# Oryctolagus cuniculus DSP (Desmoplakin)

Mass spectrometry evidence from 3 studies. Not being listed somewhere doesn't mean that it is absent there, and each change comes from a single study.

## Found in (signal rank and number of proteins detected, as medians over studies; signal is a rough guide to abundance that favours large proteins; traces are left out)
• heart left ventricle [#16 of 4300 (1 study)]
• seminal plasma [#120 of 460 (1 study)]
• liver [#580 of 1100 (1 study)]
• liver (Oryctolagus cuniculus with Rabbit haemorrhagic disease virus) [#620 of 1200 (1 study)]